Title: PI 40:4

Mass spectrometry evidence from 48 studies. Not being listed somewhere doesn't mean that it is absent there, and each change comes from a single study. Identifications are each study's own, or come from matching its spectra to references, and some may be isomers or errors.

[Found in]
  liver (Mus musculus); 5 studies
  brain (Mus musculus); 3 studies
  kidney (Mus musculus); 3 studies
  skeletal muscle (Mus musculus); 3 studies
  cerebral cortex (Mus musculus); 3 studies
  blood plasma (Homo sapiens); 2 studies
  small intestine (Mus musculus); 2 studies
  testis (Mus musculus); 2 studies
  sciatic nerve (Mus musculus); 2 studies
  blood serum (Mus musculus); 2 studies
  basal ganglia (Mus musculus); 2 studies
  cerebellum (Mus musculus); 2 studies
  hippocampus (Mus musculus); 2 studies
  hypothalamus (Mus musculus); 2 studies
  medulla (Mus musculus); 2 studies
  midbrain (Mus musculus); 2 studies
  olfactory bulb (Mus musculus); 2 studies
  pons (Mus musculus); 2 studies
  thalamus (Mus musculus); 2 studies
  heart (Mus musculus); 2 studies
  cultured cells (Trypanosoma brucei brucei); 2 studies
  blood plasma (Canis lupus familiaris); 1 study
  HEK293 cells (Homo sapiens); 1 study
  Huh7 cells (Homo sapiens); 1 study
  blood serum (Homo sapiens); 1 study
  GSC 8-11 cells (Homo sapiens); 1 study
  skeletal muscle (Homo sapiens); 1 study
  muscle (Homo sapiens); 1 study
  liver (Homo sapiens); 1 study
  BT-549 cells (Homo sapiens); 1 study
  prostate (Homo sapiens); 1 study
  22Rv1 cells (Homo sapiens); 1 study
  BE(1)N cells (Homo sapiens); 1 study
  BE(2) cells (Homo sapiens); 1 study
  CHLA-122 cells (Homo sapiens); 1 study
  CHLA-136 cells (Homo sapiens); 1 study
  CHLA-15 cells (Homo sapiens); 1 study
  CHLA-20 cells (Homo sapiens); 1 study
  COG-N-144 cells (Homo sapiens); 1 study
  COG-N-145 cells (Homo sapiens); 1 study
  hepatocytes (Homo sapiens); 1 study
  brain organoids (Homo sapiens); 1 study
  HEK293T cells (Homo sapiens); 1 study
  A375 cells (Homo sapiens); 1 study
  A549-ACE2 cells (Homo sapiens); 1 study
  adrenal gland (Mus musculus); 1 study
  brown adipose tissue (Mus musculus); 1 study
  blood plasma (Mus musculus); 1 study
  retina (Mus musculus); 1 study
  epididymal adipose tissue (Mus musculus); 1 study
  RAW264.7 cells (Mus musculus); 1 study
  colon (Mus musculus); 1 study
  lung (Mus musculus); 1 study
  pancreas (Mus musculus); 1 study
  spleen (Mus musculus); 1 study
  stomach (Mus musculus); 1 study
  entorhinal cortex (Mus musculus); 1 study
  primary visual cortex (Mus musculus); 1 study
  cortical neurons (Mus musculus); 1 study
  CH12 cells (Mus musculus); 1 study
  lung airways (Mus musculus); 1 study
  spinal cord (Mus musculus); 1 study
  Neuro2A cells (Mus musculus); 1 study
  embryonic cerebral cortex (Mus musculus); 1 study
  embryonic brain hemisphere (Mus musculus); 1 study
  distal colon (Rattus norvegicus); 1 study
  colon (Rattus norvegicus); 1 study
  intestinal neoplasm (Rattus norvegicus); 1 study
  blood plasma (Rattus norvegicus); 1 study

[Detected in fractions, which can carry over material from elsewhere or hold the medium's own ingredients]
  corpus luteum, lipid droplets (Bos taurus); 1 study
  RAW264.7 cells, dense microsomes (Mus musculus); 1 study
  RAW264.7 cells, mitochondria (Mus musculus); 1 study
  RAW264.7 cells, nucleus (Mus musculus); 1 study
  RAW264.7 cells, plasma membrane (Mus musculus); 1 study
  heart, mitochondria (Mus musculus); 1 study
  skeletal muscle, mitochondria (Mus musculus); 1 study
  gastrocnemius muscle, mitochondria (Rattus norvegicus); 1 study

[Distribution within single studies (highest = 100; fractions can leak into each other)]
  Mus musculus: olfactory bulb 100, hypothalamus 93, medulla 83, midbrain 81, down to hippocampus 45

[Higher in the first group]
  infarct region 7 days after ischemia/reperfusion vs sham control — left ventricle heart tissue of mice — 1.7-fold (n=6)

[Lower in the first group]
  db/db diabetic vs db/m control — blood plasma of mice — 2.8-fold (n=5)
  prednisolone (3 days) vs before treatment — blood plasma of fasted adult Beagle dogs in the prednisolone study — 2-fold (n=8)
  4°C vs room temperature exposure for 6 h, fasted — plasma of adult male C57BL/6 mice fasted for 6 h — 1.5-fold (n=20)
  Sob-AM2 chow vs control chow in Cre-positive mice, 18 weeks after tamoxifen — serum of Plp1-iCKO-Myrf mice — 6-fold (n=8)
  Fads2 knockout vs wild type — brain of 8-10 week old male C57BL/6J mice — 1.7-fold (n=3)
  Cre-positive (Myrf loss) vs Cre-negative, 12 weeks after tamoxifen — brain of Plp1-iCKO-Myrf mice — 1.9-fold (n=5)
  fish oil vs no fish oil, with tumor — distal colon of rats — 2.6-fold (n=3)
  high cholesterol/high fat diet vs normal diet, both wild type — thioglycollate-elicited peritoneal macrophages of male mice — 2.4-fold (n=9)
  high cholesterol/high fat diet vs normal diet, both Ldlr knockout — thioglycollate-elicited peritoneal macrophages of male mice — 2.5-fold (n=9)
  Cre-positive (Myrf loss) vs Cre-negative, 12 weeks after tamoxifen — spinal cord of Plp1-iCKO-Myrf mice — 2.4-fold (n=5)

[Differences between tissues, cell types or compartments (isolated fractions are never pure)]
  liver vs brain — Mus musculus — 15-fold higher (n=3)
  olfactory bulb vs cerebral cortex — brain regions of 92-week-old wild-type C57BL/6N mice — 1.7-fold higher (n=15)